== Colec11 Collectin-11 in Mus musculus ==

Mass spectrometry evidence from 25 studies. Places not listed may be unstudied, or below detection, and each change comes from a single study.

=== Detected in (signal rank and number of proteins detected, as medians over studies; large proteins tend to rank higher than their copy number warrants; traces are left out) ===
blood plasma — rank 300 of 830 (11 studies, middle half 250 to 320)
blood serum — rank 350 of 950 (2 studies, 340 to 370)
T cells — rank 1000 of 4000 (1 study)
synovial fluid — rank 740 of 2000 (1 study)
liver — rank 4700 of 7900 (7 studies, 2600 to 5400)

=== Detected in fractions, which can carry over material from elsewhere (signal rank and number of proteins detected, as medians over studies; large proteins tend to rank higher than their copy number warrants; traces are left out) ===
blood plasma, extracellular vesicles (Mus musculus with Homo sapiens with Plasmodium vivax) — rank 71 of 250 (1 study)

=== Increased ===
liver of mice | high-fat diet vs normal chow diet | 1.7x (n=8)

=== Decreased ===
blood plasma of C57BL/6 (Black) mice | 12 days after Trypanosoma brucei brucei infection vs before infection, in control Black mice | 2.1x (n=3)
cerebrospinal fluid of 3-month-old C57BL/6J mice | pexidartinib (PLX3397) microglia depletion vs untreated control | 1.7x (n=9)
primary hepatocytes isolated from liver of adult male C57BL/6NTac mice and 2D-cultured vs liver of adult male C57BL/6NTac mice | 24 h 2D culture of primary hepatocytes vs whole liver | 9.5x (n=8)